**Pleurotus ostreatus PLEOSDRAFT_1075035 (DEAD-domain-containing protein)**

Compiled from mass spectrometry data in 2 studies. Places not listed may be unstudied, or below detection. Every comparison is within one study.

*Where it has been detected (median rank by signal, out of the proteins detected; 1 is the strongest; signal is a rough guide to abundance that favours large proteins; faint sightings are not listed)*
* cultured cells; #2100 of 3500 (2 studies, 2000 to 2200)

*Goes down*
* xylose only vs glucose only as carbon source [Pleurotus ostreatus mycelium grown in submerged culture]: 1.9× (n=2)
* 30% glucose/70% xylose vs glucose only as carbon source [Pleurotus ostreatus mycelium grown in submerged culture]: 1.6× (n=2)